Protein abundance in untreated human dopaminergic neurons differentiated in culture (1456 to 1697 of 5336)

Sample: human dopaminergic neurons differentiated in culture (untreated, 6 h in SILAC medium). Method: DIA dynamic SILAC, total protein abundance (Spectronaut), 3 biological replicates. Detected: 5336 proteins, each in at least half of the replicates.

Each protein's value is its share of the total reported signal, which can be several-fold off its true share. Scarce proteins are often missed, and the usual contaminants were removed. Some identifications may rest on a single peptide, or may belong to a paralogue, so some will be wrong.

| rank | gene | protein id | description | abundance (ppm) |
| --- | --- | --- | --- | --- |
| 1456 | EZR | P15311 | Ezrin | 63 |
| 1457 | SPCS2 | Q15005 | Signal peptidase complex subunit 2 | 63 |
| 1458 | SELENOH | Q8IZQ5 | Selenoprotein H | 63 |
| 1459 | MYO1B | O43795 | Unconventional myosin-Ib | 63 |
| 1460 | BRK1 | Q8WUW1 | Protein BRICK1 | 63 |
| 1461 | SMARCE1 | Q969G3 | SWI/SNF-related matrix-associated actin-dependent regulator of chromatin subfamily E member 1 | 63 |
| 1462 | PITPNB | P48739 | Phosphatidylinositol transfer protein beta isoform | 63 |
| 1463 | CARM1 | Q86X55 | Histone-arginine methyltransferase CARM1 | 62 |
| 1464 | PPP2R5C | Q13362 | Serine/threonine-protein phosphatase 2A 56 kDa regulatory subunit gamma isoform | 62 |
| 1465 | EMD | P50402 | Emerin | 62 |
| 1466 | ARPC5L | Q9BPX5 | Actin-related protein 2/3 complex subunit 5-like protein | 62 |
| 1467 | ATP9A | O75110 | Probable phospholipid-transporting ATPase IIA | 62 |
| 1468 | EPB41L3 | A0A0A0MRA8 | Erythrocyte membrane protein band 4.1 like 3 | 62 |
| 1469 | DHCR24 | Q15392 | Delta(24)-sterol reductase | 62 |
| 1470 | UBFD1 | O14562 | Ubiquitin domain-containing protein UBFD1 | 62 |
| 1471 | VGF | O15240 | Neurosecretory protein VGF | 62 |
| 1472 | CFDP1 | Q9UEE9 | Craniofacial development protein 1 | 62 |
| 1473 | PCSK1N | Q9UHG2 | ProSAAS | 62 |
| 1474 | NDUFB1 | O75438 | NADH dehydrogenase [ubiquinone] 1 beta subcomplex subunit 1 | 62 |
| 1475 | STX1A | Q16623 | Syntaxin-1A | 62 |
| 1476 | UBE2Z | Q9H832 | Ubiquitin-conjugating enzyme E2 Z | 62 |
| 1477 | NOP56 | O00567 | Nucleolar protein 56 | 61 |
| 1478 | RABL3 | Q5HYI8 | Rab-like protein 3 | 61 |
| 1479 | TMEM43 | Q9BTV4 | Transmembrane protein 43 | 61 |
| 1480 | XPO7 | Q9UIA9 | Exportin-7 | 61 |
| 1481 | NKRF | O15226 | NF-kappa-B-repressing factor | 61 |
| 1482 | RHOB | P62745 | Rho-related GTP-binding protein RhoB | 61 |
| 1483 | SLC25A22 | E9PJH7 | Mitochondrial glutamate carrier 1 | 61 |
| 1484 | PRRT2 | Q7Z6L0 | Proline-rich transmembrane protein 2 | 61 |
| 1485 | SLC25A25 | Q6KCM7 | Mitochondrial adenyl nucleotide antiporter SLC25A25 | 61 |
| 1486 | PUDP | Q08623 | Pseudouridine-5'-phosphatase | 61 |
| 1487 | CARS1 | P49589 | Cysteine--tRNA ligase, cytoplasmic | 61 |
| 1488 | THUMPD1 | Q9NXG2 | THUMP domain-containing protein 1 | 61 |
| 1489 | NCDN | Q9UBB6 | Neurochondrin | 61 |
| 1490 | DHCR7 | Q9UBM7 | 7-dehydrocholesterol reductase | 61 |
| 1491 | VCAN | P13611 | Versican core protein | 61 |
| 1492 | OSBP | P22059 | Oxysterol-binding protein 1 | 60 |
| 1493 | ENY2 | Q9NPA8 | Transcription and mRNA export factor ENY2 | 60 |
| 1494 | SCAMP5 | Q8TAC9 | Secretory carrier-associated membrane protein 5 | 60 |
| 1495 | CDC5L | Q99459 | Cell division cycle 5-like protein | 60 |
| 1496 | CMBL | Q96DG6 | Carboxymethylenebutenolidase homolog | 60 |
| 1497 | RANBP3 | Q9H6Z4 | Ran-binding protein 3 | 60 |
| 1498 | PLXNB2 | O15031 | Plexin-B2 | 60 |
| 1499 | KIF21A | Q7Z4S6 | Kinesin-like protein KIF21A | 60 |
| 1500 | AARSD1 | Q9BTE6 | Alanyl-tRNA editing protein Aarsd1 | 60 |
| 1501 | KPNA6 | O60684 | Importin subunit alpha-7 | 60 |
| 1502 | ACSL3 | O95573 | Fatty acid CoA ligase Acsl3 | 60 |
| 1503 | NFASC | O94856 | Neurofascin | 60 |
| 1504 | LRP1 | Q07954 | Prolow-density lipoprotein receptor-related protein 1 | 60 |
| 1505 | CGGBP1 | Q9UFW8 | CGG triplet repeat-binding protein 1 | 60 |
| 1506 | SMC1A | Q14683 | Structural maintenance of chromosomes protein 1A | 60 |
| 1507 | NAGA | P17050 | Alpha-N-acetylgalactosaminidase | 60 |
| 1508 | ADISSP | Q9GZN8 | Adipose-secreted signaling protein | 60 |
| 1509 | TMEM97 | Q5BJF2 | Sigma intracellular receptor 2 | 60 |
| 1510 | KYAT3 | Q6YP21 | Kynurenine--oxoglutarate transaminase 3 | 60 |
| 1511 | NLGN3 | Q9NZ94 | Neuroligin-3 | 60 |
| 1512 | FBL | P22087 | rRNA 2'-O-methyltransferase fibrillarin | 60 |
| 1513 | PDHX | O00330 | Pyruvate dehydrogenase protein X component, mitochondrial | 60 |
| 1514 | ARHGEF7 | A0A2R8YG42 | Rho guanine nucleotide exchange factor 7 | 60 |
| 1515 | STRN4 | Q9NRL3 | Striatin-4 | 60 |
| 1516 | PPP4C | P60510 | Serine/threonine-protein phosphatase 4 catalytic subunit | 60 |
| 1517 | TMX4 | Q9H1E5 | Thioredoxin-related transmembrane protein 4 | 59 |
| 1518 | RAB8B | Q92930 | Ras-related protein Rab-8B | 59 |
| 1519 | RBM17 | Q96I25 | Splicing factor 45 | 59 |
| 1520 | CKAP5 | Q14008 | Cytoskeleton-associated protein 5 | 59 |
| 1521 | ZNF207 | O43670 | BUB3-interacting and GLEBS motif-containing protein ZNF207 | 59 |
| 1522 | NIF3L1 | Q9GZT8 | NIF3-like protein 1 | 59 |
| 1523 | RPA1 | P27694 | Replication protein A 70 kDa DNA-binding subunit | 59 |
| 1524 | SAFB2 | Q14151 | Scaffold attachment factor B2 | 59 |
| 1525 | ZNF326 | Q5BKZ1 | DBIRD complex subunit ZNF326 | 59 |
| 1526 | STRN3 | Q13033 | Striatin-3 | 59 |
| 1527 | UBXN1 | Q04323 | UBX domain-containing protein 1 | 59 |
| 1528 | SDHB | P21912 | Succinate dehydrogenase [ubiquinone] iron-sulfur subunit, mitochondrial | 59 |
| 1529 | LONP1 | K7EJE8 | Lon protease homolog, mitochondrial | 59 |
| 1530 | CSTF2 | E7EWR4 | Cleavage stimulation factor subunit 2 | 59 |
| 1531 | EIF3H | O15372 | Eukaryotic translation initiation factor 3 subunit H | 59 |
| 1532 | NUBP1 | P53384 | Cytosolic Fe-S cluster assembly factor NUBP1 | 59 |
| 1533 | GTF2A2 | P52657 | Transcription initiation factor IIA subunit 2 | 59 |
| 1534 | ZRANB2 | O95218 | Zinc finger Ran-binding domain-containing protein 2 | 59 |
| 1535 | CNOT3 | O75175 | CCR4-NOT transcription complex subunit 3 | 59 |
| 1536 | AMPD2 | Q01433 | AMP deaminase 2 | 59 |
| 1537 | FKBP10 | Q96AY3 | Peptidyl-prolyl cis-trans isomerase FKBP10 | 59 |
| 1538 | HTRA2 | O43464 | Serine protease HTRA2, mitochondrial | 59 |
| 1539 | CEP41 | Q9BYV8 | Centrosomal protein of 41 kDa | 58 |
| 1540 | EIF3D | O15371 | Eukaryotic translation initiation factor 3 subunit D | 58 |
| 1541 | RHOT1 | Q8IXI2 | Mitochondrial Rho GTPase 1 | 58 |
| 1542 | RP2 | O75695 | Protein XRP2 | 58 |
| 1543 | UBA3 | Q8TBC4 | NEDD8-activating enzyme E1 catalytic subunit | 58 |
| 1544 | RBX1 | P62877 | E3 ubiquitin-protein ligase RBX1 | 58 |
| 1545 | EIF2B5 | Q13144 | Translation initiation factor eIF2B subunit epsilon | 58 |
| 1546 | TRMT10C | Q7L0Y3 | tRNA methyltransferase 10 homolog C | 58 |
| 1547 | THOC3 | Q96J01 | THO complex subunit 3 | 58 |
| 1548 | BZW2 | Q9Y6E2 | eIF5-mimic protein 1 | 58 |
| 1549 | NDUFS5 | O43920 | NADH dehydrogenase [ubiquinone] iron-sulfur protein 5 | 58 |
| 1550 | CAB39 | Q9Y376 | Calcium-binding protein 39 | 58 |
| 1551 | EPM2AIP1 | Q7L775 | EPM2A-interacting protein 1 | 58 |
| 1552 | WTAP | Q15007 | Pre-mRNA-splicing regulator WTAP | 58 |
| 1553 | SRRM1 | A0A994J4Y3 | Serine and arginine repetitive matrix 1 | 58 |
| 1554 | PPM1B | O75688 | Protein phosphatase 1B | 58 |
| 1555 | KTN1 | Q86UP2 | Kinectin | 58 |
| 1556 | NPTN | Q9Y639 | Neuroplastin | 58 |
| 1557 | CTBP2 | P56545 | C-terminal-binding protein 2 | 58 |
| 1558 | POU2F2 | P09086 | POU domain, class 2, transcription factor 2 | 58 |
| 1559 | MAP1S | Q66K74 | Microtubule-associated protein 1S | 58 |
| 1560 | GRHPR | Q9UBQ7 | Glyoxylate reductase/hydroxypyruvate reductase | 57 |
| 1561 | PBX1 | P40424 | Pre-B-cell leukemia transcription factor 1 | 57 |
| 1562 | CCS | O14618 | Copper chaperone for superoxide dismutase | 57 |
| 1563 | MSI1 | O43347 | RNA-binding protein Musashi homolog 1 | 57 |
| 1564 | FSD1 | Q9BTV5 | Fibronectin type III and SPRY domain-containing protein 1 | 57 |
| 1565 | PACS1 | Q6VY07 | Phosphofurin acidic cluster sorting protein 1 | 57 |
| 1566 | WDR44 | Q5JSH3 | WD repeat-containing protein 44 | 57 |
| 1567 | PURB | Q96QR8 | Transcriptional regulator protein Pur-beta | 57 |
| 1568 | PCNA | P12004 | Proliferating cell nuclear antigen | 57 |
| 1569 | RAB33A | Q14088 | Ras-related protein Rab-33A | 57 |
| 1570 | RABEP1 | Q15276 | Rab GTPase-binding effector protein 1 | 57 |
| 1571 | GPSM1 | A0A0A0MSK4 | G protein signaling modulator 1 | 57 |
| 1572 | LAMTOR1 | Q6IAA8 | Ragulator complex protein LAMTOR1 | 57 |
| 1573 | CRYZ | Q08257 | Quinone oxidoreductase | 57 |
| 1574 | MLLT11 | Q13015 | Protein AF1q | 57 |
| 1575 | MMUT | P22033 | Methylmalonyl-CoA mutase, mitochondrial | 57 |
| 1576 | RAB4A | P20338 | Ras-related protein Rab-4A | 56 |
| 1577 | RNF2 | Q99496 | E3 ubiquitin-protein ligase RING2 | 56 |
| 1578 | RNPEP | Q9H4A4 | Aminopeptidase B | 56 |
| 1579 | PSME3 | P61289 | Proteasome activator complex subunit 3 | 56 |
| 1580 | HNRNPLL | Q8WVV9 | Heterogeneous nuclear ribonucleoprotein L-like | 56 |
| 1581 | CLPP | Q16740 | ATP-dependent Clp protease proteolytic subunit, mitochondrial | 56 |
| 1582 | LAMTOR2 | Q9Y2Q5 | Ragulator complex protein LAMTOR2 | 56 |
| 1583 | NOLC1 | Q14978 | Nucleolar and coiled-body phosphoprotein 1 | 56 |
| 1584 | CASP3 | P42574 | Caspase-3 | 56 |
| 1585 | IQGAP2 | Q13576 | Ras GTPase-activating-like protein IQGAP2 | 56 |
| 1586 | SNX2 | O60749 | Sorting nexin-2 | 56 |
| 1587 | UFD1 | Q92890 | Ubiquitin recognition factor in ER-associated degradation protein 1 | 56 |
| 1588 | FAM241B | Q96D05 | Protein FAM241B | 56 |
| 1589 | NDUFA6 | P56556 | NADH dehydrogenase [ubiquinone] 1 alpha subcomplex subunit 6 | 56 |
| 1590 | SSR4 | P51571 | Translocon-associated protein subunit delta | 56 |
| 1591 | LNPK | Q9C0E8 | Endoplasmic reticulum junction formation protein lunapark | 56 |
| 1592 | SPTBN2 | O15020 | Spectrin beta chain, non-erythrocytic 2 | 56 |
| 1593 | DHRS7 | Q9Y394 | Dehydrogenase/reductase SDR family member 7 | 56 |
| 1594 | NDUFS4 | O43181 | NADH dehydrogenase [ubiquinone] iron-sulfur protein 4, mitochondrial | 56 |
| 1595 | SRGAP3 | O43295 | SLIT-ROBO Rho GTPase-activating protein 3 | 56 |
| 1596 | TPM1 | F5H7S3 | Tropomyosin 1 | 56 |
| 1597 | ACADVL | P49748 | Very long-chain specific acyl-CoA dehydrogenase, mitochondrial | 56 |
| 1598 | SLC32A1 | Q9H598 | Vesicular inhibitory amino acid transporter | 56 |
| 1599 | SMARCA4 | P51532 | SWI/SNF-related matrix-associated actin-dependent regulator of chromatin subfamily A member 4 | 55 |
| 1600 | SNX3 | O60493 | Sorting nexin-3 | 55 |
| 1601 | SEC61B | P60468 | Protein transport protein Sec61 subunit beta | 55 |
| 1602 | UBA5 | Q9GZZ9 | Ubiquitin-like modifier-activating enzyme 5 | 55 |
| 1603 | TMEM106B | Q9NUM4 | Transmembrane protein 106B | 55 |
| 1604 | ANXA1 | P04083 | Annexin A1 | 55 |
| 1605 | RPS29 | P62273 | Small ribosomal subunit protein uS14 | 55 |
| 1606 | WDR5 | P61964 | WD repeat-containing protein 5 | 55 |
| 1607 | OSBPL8 | Q9BZF1 | Oxysterol-binding protein-related protein 8 | 55 |
| 1608 | SLC25A1 | P53007 | Tricarboxylate transport protein, mitochondrial | 55 |
| 1609 | COPS7B | Q9H9Q2 | COP9 signalosome complex subunit 7b | 55 |
| 1610 | ACYP2 | P14621 | Acylphosphatase-2 | 55 |
| 1611 | GNA13 | Q14344 | Guanine nucleotide-binding protein subunit alpha-13 | 55 |
| 1612 | UBAP2L | Q14157 | Ubiquitin-associated protein 2-like | 55 |
| 1613 | VCL | P18206 | Vinculin | 55 |
| 1614 | CHAMP1 | Q96JM3 | Chromosome alignment-maintaining phosphoprotein 1 | 55 |
| 1615 | FEN1 | P39748 | Flap endonuclease 1 | 55 |
| 1616 | MECP2 | P51608 | Methyl-CpG-binding protein 2 | 55 |
| 1617 | MAP2K3 | P46734 | Dual specificity mitogen-activated protein kinase kinase 3 | 55 |
| 1618 | HECW2 | Q9P2P5 | E3 ubiquitin-protein ligase HECW2 | 54 |
| 1619 | GM2A | P17900 | Ganglioside GM2 activator | 54 |
| 1620 | SAMM50 | Q9Y512 | Sorting and assembly machinery component 50 homolog | 54 |
| 1621 | MCRIP1 | C9JLW8 | Mapk-regulated corepressor-interacting protein 1 | 54 |
| 1622 | RBM10 | P98175 | RNA-binding protein 10 | 54 |
| 1623 | SRP72 | O76094 | Signal recognition particle subunit SRP72 | 54 |
| 1624 | NUDCD1 | Q96RS6 | NudC domain-containing protein 1 | 54 |
| 1625 | PLPBP | O94903 | Pyridoxal phosphate homeostasis protein | 54 |
| 1626 | DIP2A | A0A494C143 | Disco interacting protein 2 homolog A | 54 |
| 1627 | NLGN2 | Q8NFZ4 | Neuroligin-2 | 54 |
| 1628 | RAE1 | P78406 | mRNA export factor RAE1 | 54 |
| 1629 | GSK3A | P49840 | Glycogen synthase kinase-3 alpha | 54 |
| 1630 | GLUL | P15104 | Glutamine synthetase | 54 |
| 1631 | FIS1 | Q9Y3D6 | Mitochondrial fission 1 protein | 54 |
| 1632 | ERI3 | O43414 | ERI1 exoribonuclease 3 | 54 |
| 1633 | GDPD1 | Q8N9F7 | Lysophospholipase D GDPD1 | 54 |
| 1634 | RIC8A | Q9NPQ8 | Chaperone Ric-8A | 54 |
| 1635 | MTAP | Q13126 | S-methyl-5'-thioadenosine phosphorylase | 54 |
| 1636 | YTHDC1 | J3QR07 | YTH domain-containing family protein | 53 |
| 1637 | MAP2K2 | P36507 | Dual specificity mitogen-activated protein kinase kinase 2 | 53 |
| 1638 | PFKP | Q01813 | ATP-dependent 6-phosphofructokinase, platelet type | 53 |
| 1639 | POLR2C | P19387 | DNA-directed RNA polymerase II subunit RPB3 | 53 |
| 1640 | VSNL1 | P62760 | Visinin-like protein 1 | 53 |
| 1641 | TMED8 | Q6PL24 | Protein TMED8 | 53 |
| 1642 | SH3GLB2 | Q9NR46 | Endophilin-B2 | 53 |
| 1643 | NAP1L5 | Q96NT1 | Nucleosome assembly protein 1-like 5 | 53 |
| 1644 | SH3PXD2B | A1X283 | SH3 and PX domain-containing protein 2B | 53 |
| 1645 | NCS1 | P62166 | Neuronal calcium sensor 1 | 53 |
| 1646 | PDE6D | O43924 | Retinal rod rhodopsin-sensitive cGMP 3',5'-cyclic phosphodiesterase subunit delta | 53 |
| 1647 | CAPN1 | P07384 | Calpain-1 catalytic subunit | 53 |
| 1648 | RBFOX2 | O43251 | RNA binding protein fox-1 homolog 2 | 53 |
| 1649 | ABI1 | Q8IZP0 | Abl interactor 1 | 53 |
| 1650 | FUBP3 | Q96I24 | Far upstream element-binding protein 3 | 53 |
| 1651 | ALDOC | A8MVZ9 | Fructose-bisphosphate aldolase | 53 |
| 1652 | QARS1 | P47897 | Glutamine--tRNA ligase | 53 |
| 1653 | EIF4G1 | Q04637 | Eukaryotic translation initiation factor 4 gamma 1 | 53 |
| 1654 | NUDT2 | P50583 | Bis(5'-nucleosyl)-tetraphosphatase [asymmetrical] | 52 |
| 1655 | KBTBD11 | O94819 | Kelch repeat and BTB domain-containing protein 11 | 52 |
| 1656 | NDRG3 | Q9UGV2 | Protein NDRG3 | 52 |
| 1657 | DNAJB1 | P25685 | DnaJ homolog subfamily B member 1 | 52 |
| 1658 | NDUFA7 | O95182 | NADH dehydrogenase [ubiquinone] 1 alpha subcomplex subunit 7 | 52 |
| 1659 | CHMP2A | O43633 | Charged multivesicular body protein 2a | 52 |
| 1660 | ITSN1 | Q15811 | Intersectin-1 | 52 |
| 1661 | AGAP1 | H7C0A7 | ArfGAP with GTPase domain, ankyrin repeat and PH domain 1 | 52 |
| 1662 | SLITRK1 | Q96PX8 | SLIT and NTRK-like protein 1 | 52 |
| 1663 | LGALSL | Q3ZCW2 | Galectin-related protein | 52 |
| 1664 | ATXN2L | Q8WWM7 | Ataxin-2-like protein | 52 |
| 1665 | PCCA | P05165 | Propionyl-CoA carboxylase alpha chain, mitochondrial | 52 |
| 1666 | NHLRC2 | Q8NBF2 | NHL repeat-containing protein 2 | 51 |
| 1667 | ZNF428 | Q96B54 | Zinc finger protein 428 | 51 |
| 1668 | PPP1R18 | Q6NYC8 | Phostensin | 51 |
| 1669 | RDH11 | Q8TC12 | Retinol dehydrogenase 11 | 51 |
| 1670 | BACC1 | Q8IXM2 | BPTF-associated chromatin complex component 1 | 51 |
| 1671 | TOMM6 | Q96B49 | Mitochondrial import receptor subunit TOM6 homolog | 51 |
| 1672 | RPL32 | P62910 | Large ribosomal subunit protein eL32 | 51 |
| 1673 | RAP2C | Q9Y3L5 | Ras-related protein Rap-2c | 51 |
| 1674 | EIF2S2 | P20042 | Eukaryotic translation initiation factor 2 subunit 2 | 51 |
| 1675 | BCL2L13 | Q9BXK5 | Bcl-2-like protein 13 | 51 |
| 1676 | XRCC1 | P18887 | DNA repair protein XRCC1 | 51 |
| 1677 | EIPR1 | Q53HC9 | EARP and GARP complex-interacting protein 1 | 51 |
| 1678 | ERGIC1 | Q969X5 | Endoplasmic reticulum-Golgi intermediate compartment protein 1 | 51 |
| 1679 | PLCD1 | P51178 | 1-phosphatidylinositol 4,5-bisphosphate phosphodiesterase delta-1 | 51 |
| 1680 | ENSA | A0A1W2PRU0 | Alpha-endosulfine | 51 |
| 1681 | CA2 | P00918 | Carbonic anhydrase 2 | 51 |
| 1682 | HIP1R | O75146 | Huntingtin-interacting protein 1-related protein | 51 |
| 1683 | PUM1 | Q14671 | Pumilio homolog 1 | 51 |
| 1684 | TLE3 | Q04726 | Transducin-like enhancer protein 3 | 51 |
| 1685 | MOB4 | Q9Y3A3 | MOB-like protein phocein | 50 |
| 1686 | ARL2BP | Q9Y2Y0 | ADP-ribosylation factor-like protein 2-binding protein | 50 |
| 1687 | CLASP1 | Q7Z460 | CLIP-associating protein 1 | 50 |
| 1688 | A0A1W2PRB8 | A0A1W2PRB8 | Cofactor required for Sp1 transcriptional activation subunit 6 | 50 |
| 1689 | TOLLIP | Q9H0E2 | Toll-interacting protein | 50 |
| 1690 | NCBP1 | Q09161 | Nuclear cap-binding protein subunit 1 | 50 |
| 1691 | PAXX | Q9BUH6 | Protein PAXX | 50 |
| 1692 | CUL2 | Q13617 | Cullin-2 | 50 |
| 1693 | PGAM5 | Q96HS1 | Serine/threonine-protein phosphatase PGAM5, mitochondrial | 50 |
| 1694 | TRAPPC3 | O43617 | Trafficking protein particle complex subunit 3 | 50 |
| 1695 | UGDH | O60701 | UDP-glucose 6-dehydrogenase | 50 |
| 1696 | SEC61A1 | P61619 | Protein transport protein Sec61 subunit alpha isoform 1 | 50 |
| 1697 | NDUFAF2 | Q8N183 | NADH dehydrogenase [ubiquinone] 1 alpha subcomplex assembly factor 2 | 50 |